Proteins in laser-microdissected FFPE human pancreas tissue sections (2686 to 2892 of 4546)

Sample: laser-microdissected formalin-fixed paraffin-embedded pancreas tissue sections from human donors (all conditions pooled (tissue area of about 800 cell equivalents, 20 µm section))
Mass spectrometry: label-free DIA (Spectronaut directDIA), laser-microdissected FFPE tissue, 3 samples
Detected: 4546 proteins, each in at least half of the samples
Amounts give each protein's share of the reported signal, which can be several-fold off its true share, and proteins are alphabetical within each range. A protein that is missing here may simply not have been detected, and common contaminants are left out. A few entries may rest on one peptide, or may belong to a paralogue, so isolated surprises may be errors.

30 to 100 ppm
Aladin (AAAS); ATP-binding cassette sub-family B member 6 (ABCB6); Multidrug resistance-associated protein 1 (ABCC1); Actin-binding LIM protein 2 (ABLIM2); Short-chain specific acyl-CoA dehydrogenase, mitochondrial (ACADS); Acetyl-CoA acetyltransferase, cytosolic (ACAT2); Lysosomal acid phosphatase (ACP2); Actin-like protein 6A (ACTL6A); ADP-ribosylhydrolase ARH3 (ADPRS); 1-acyl-sn-glycerol-3-phosphate acyltransferase epsilon (AGPAT5); AFG2-interacting ribosome maturation factor (AIRIM); tRNA endonuclease ANKZF1 (ANKZF1); Acidic leucine-rich nuclear phosphoprotein 32 family member E (ANP32E); AP-1 complex subunit sigma-3 (AP1S3); Amyloid beta A4 precursor protein-binding family B member 1-interacting protein (APBB1IP); Apolipoprotein A-II (APOA2); Arf-GAP with Rho-GAP domain, ANK repeat and PH domain-containing protein 1 (ARAP1); ADP-ribosylation factor GTPase-activating protein 1 (ARFGAP1); ADP-ribosylation factor GTPase-activating protein 2 (ARFGAP2); Plasma membrane calcium-transporting ATPase 4 (ATP2B4); ATP synthase F(1) complex subunit epsilon, mitochondrial (ATP5F1E/ATP5F1EP2); V-type proton ATPase subunit C 1 (ATP6V1C1); Bcl-2-associated transcription factor 1 (BCLAF1); Ribosome biogenesis protein BOP1 (BOP1); Calpain-7 (CAPN7); Caspase-1 (CASP1); Coiled-coil domain-containing protein 6 (CCDC6); Coiled-coil domain-containing protein 93 (CCDC93).
CD2 antigen cytoplasmic tail-binding protein 2 (CD2BP2); Platelet glycoprotein 4 (CD36); Centrosomal protein of 192 kDa (CEP192); Complement factor H (CFH); Cofilin-1 (CFL1); CGG triplet repeat-binding protein 1 (CGGBP1); MICOS complex subunit MIC19 (CHCHD3); Charged multivesicular body protein 2a (CHMP2A); Cytosolic iron-sulfur assembly component 2A (CIAO2A); CLIP-associating protein 1 (CLASP1); Clusterin (CLU); CCR4-NOT transcription complex subunit 3 (CNOT3); Conserved oligomeric Golgi complex subunit 7 (COG7); Collagen alpha-1(XVI) chain (COL16A1); COP9 signalosome complex subunit 8 (COPS8); Oxygen-dependent coproporphyrinogen-III oxidase, mitochondrial (CPOX); Cullin-5 (CUL5); Protein CASP (CUX1); mRNA-decapping enzyme 1B (DCP1B); Epithelial discoidin domain-containing receptor 1 (DDR1); Peroxisomal 2,4-dienoyl-CoA reductase [(3E)-enoyl-CoA-producing] (DECR2); DENN domain-containing protein 4C (DENND4C); Derlin-1 (DERL1); 7-dehydrocholesterol reductase (DHCR7); Death-inducer obliterator 1 (DIDO1); DnaJ homolog subfamily C member 13 (DNAJC13); DNL-type zinc finger protein (DNLZ); Deoxyuridine 5'-triphosphate nucleotidohydrolase, mitochondrial (DUT).
Cytoplasmic dynein 1 intermediate chain 2 (DYNC1I2); Dynein light chain 2, cytoplasmic (DYNLL2); Dysferlin (DYSF); Enhancer of mRNA-decapping protein 4 (EDC4); ETS-related transcription factor Elf-1 (ELF1); Gamma-enolase (ENO2); Epiplakin (EPPK1); Erlin-2 (ERLIN2); Epithelial splicing regulatory protein 1 (ESRP1); Exosome complex component RRP41 (EXOSC4); Protein NOXP20 (FAM114A1); Protein FAM98B (FAM98B); FERM, ARHGEF and pleckstrin domain-containing protein 2 (FARP2); L-fucose kinase (FCSK); Glutamyl-tRNA(Gln) amidotransferase subunit C, mitochondrial (GATC); Golgi-specific brefeldin A-resistance guanine nucleotide exchange factor 1 (GBF1); Glucose-fructose oxidoreductase domain-containing protein 2 (GFOD2); GRB10-interacting GYF protein 2 (GIGYF2); ARF GTPase-activating protein GIT1 (GIT1); Guanine nucleotide-binding protein G(I)/G(S)/G(O) subunit gamma-12 (GNG12); Glucosamine 6-phosphate N-acetyltransferase (GNPNAT1); Gasdermin-A (GSDMA); Glutathione S-transferase theta-2 (GSTT2/GSTT2B); Transcription initiation factor IIE subunit beta (GTF2E2); General transcription factor 3C polypeptide 5 (GTF3C5); Guanylate cyclase soluble subunit alpha-2 (GUCY1A2); HCLS1-associated protein X-1 (HAX1); BLOC-2 complex member HPS6 (HPS6).
Histidine-rich glycoprotein (HRG); Estradiol 17-beta-dehydrogenase 11 (HSD17B11); (3R)-3-hydroxyacyl-CoA dehydrogenase (HSD17B8); Immunoglobulin kappa constant (IGKC); Integrator complex subunit 5 (INTS5); Interleukin-1 receptor-associated kinase 4 (IRAK4); Integrin beta-4 (ITGB4); Inositol 1,4,5-trisphosphate-gated calcium channel ITPR3 (ITPR3); Kinesin light chain 2 (KLC2); LanC-like protein 2 (LANCL2); Left-right determination factor 2 (LEFTY2/LEFTY1); Inner nuclear membrane protein Man1 (LEMD3); Galectin-8 (LGALS8); U6 snRNA-associated Sm-like protein LSm7 (LSM7); Melanoma-associated antigen D1 (MAGED1); Protein MAK16 homolog (MAK16); Serine/threonine-protein kinase MARK2 (MARK2); Magnesium-dependent phosphatase 1 (MDP1); NADP-dependent malic enzyme (ME1); E3 ubiquitin-protein ligase makorin-2 (MKRN2); MRN complex-interacting protein (MRNIP); Small ribosomal subunit protein mS25 (MRPS25); Myb-binding protein 1A (MYBBP1A); Myeloid differentiation primary response protein MyD88 (MYD88); Unconventional myosin-XVIIIa (MYO18A); Unconventional myosin-Va (MYO5A); Unconventional myosin-Vb (MYO5B); N-alpha-acetyltransferase 15, NatA auxiliary subunit (NAA15).
Glutamine-dependent NAD(+) synthetase (NADSYN1); Alpha-soluble NSF attachment protein (NAPA); Gamma-soluble NSF attachment protein (NAPG); Nuclear cap-binding protein subunit 2 (NCBP2); Nuclear cap-binding protein subunit 3 (NCBP3); NCK-interacting protein with SH3 domain (NCKIPSD); Nuclear receptor corepressor 1 (NCOR1); Arginine-hydroxylase NDUFAF5, mitochondrial (NDUFAF5); NFU1 iron-sulfur cluster scaffold homolog, mitochondrial (NFU1); NmrA-like family domain-containing protein 1 (NMRAL1); Nucleolar and coiled-body phosphoprotein 1 (NOLC1); Neuronal cell adhesion molecule (NRCAM); Nardilysin (NRDC); Nuclear pore complex protein Nup93 (NUP93); Nuclear pore complex protein Nup98-Nup96 (NUP98); Protein O-GlcNAcase (OGA); ORM1-like protein 3 (ORMDL3/ORMDL1); Osteoclast-stimulating factor 1 (OSTF1); Phosphofurin acidic cluster sorting protein 2 (PACS2); Protein-arginine deiminase type-2 (PADI2); Paralemmin-1 (PALM); PALM2-AKAP2 fusion protein (PALM2AKAP2); Protein-L-isoaspartate O-methyltransferase domain-containing protein 1 (PCMTD1); Prenylcysteine oxidase 1-like (PCYOX1L); [Pyruvate dehydrogenase (acetyl-transferring)] kinase isozyme 2, mitochondrial (PDK2); Platelet endothelial cell adhesion molecule (PECAM1); Proline-, glutamic acid- and leucine-rich protein 1 (PELP1); Phosphoribosylformylglycinamidine synthase (PFAS).
Prefoldin subunit 1 (PFDN1); Phosphoglucomutase-like protein 5 (PGM5); Plexin-A2 (PLXNA2); Peptidyl-prolyl cis-trans isomerase-like 4 (PPIL4); Serine/threonine-protein phosphatase PP1-alpha catalytic subunit (PPP1CA); Protein kinase C delta type (PRKCD); Protein arginine N-methyltransferase 1 (PRMT1); Prospero homeobox protein 1 (PROX1); Serine/threonine-protein kinase PRP4 homolog (PRP4K); Pre-mRNA-processing factor 6 (PRPF6); Proline-rich protein 15-like protein (PRR15L); 26S proteasome non-ATPase regulatory subunit 4 (PSMD4); Proteasome assembly chaperone 3 (PSMG3); Peroxidasin homolog (PXDN); Ras-related protein Rab-14 (RAB14); Ras-related protein Rab-4B (RAB4B); Rab GTPase-binding effector protein 1 (RABEP1); Rab9 effector protein with kelch motifs (RABEPK); Ran-specific GTPase-activating protein (RANBP1); Ras-interacting protein 1 (RASIP1); Putative RNA-binding protein 15B (RBM15B); Retinol-binding protein 4 (RBP4); Replication factor C subunit 2 (RFC2); E3 ubiquitin-protein ligase RNF181 (RNF181); Replication protein A 70 kDa DNA-binding subunit (RPA1); Ribosome production factor 2 homolog (RPF2); Protein salvador homolog 1 (SAV1); Splicing factor 3A subunit 1 (SF3A1).
Splicing factor 3A subunit 2 (SF3A2); Secreted frizzled-related protein 5 (SFRP5); SH3 domain-binding protein 4 (SH3BP4); Sedoheptulokinase (SHPK); Structural maintenance of chromosomes protein 3 (SMC3); Sulfide:quinone oxidoreductase, mitochondrial (SQOR); Sequestosome-1 (SQSTM1); Signal recognition particle 9 kDa protein (SRP9); SRSF protein kinase 1 (SRPK1); Syntaxin-10 (STX10); SURP and G-patch domain-containing protein 2 (SUGP2); Transcription initiation factor TFIID subunit 6 (TAF6); Tubulin-folding cofactor B (TBCB); Terminal nucleotidyltransferase 5A (TENT5A); Protein TMED8 (TMED8); Torsin-1A-interacting protein 1 (TOR1AIP1); Torsin-1A-interacting protein 2 (TOR1AIP2); Torsin-1B (TOR1B); TP53-binding protein 1 (TP53BP1); Tryptophan 5-hydroxylase 1 (TPH1); Tubulin polymerization-promoting protein (TPPP); Transformer-2 protein homolog alpha (TRA2A); Tubulin gamma-1 chain (TUBG1); Ubiquitin-conjugating enzyme E2 R2 (UBE2R2); Ubiquitin-like protein 4A (UBL4A); E3 ubiquitin-protein ligase UBR5 (UBR5); Nucleolar transcription factor 1 (UBTF); Ubiquitin carboxyl-terminal hydrolase isozyme L1 (UCHL1).
Regulator of nonsense transcripts 2 (UPF2); Villin-1 (VIL1); Vacuolar ATPase assembly protein VMA22 (VMA22); Vacuolar protein sorting-associated protein 26B (VPS26B); Vacuolar protein sorting-associated protein 33A (VPS33A); Actin-binding protein WASF3 (WASF3); Putative WAS protein family homolog 3 (WASH3P/WASH2P); WD repeat-containing protein 36 (WDR36); Exportin-5 (XPO5); Zinc finger C3HC-type protein 1 (ZC3HC1); Zinc finger RNA-binding protein (ZFR).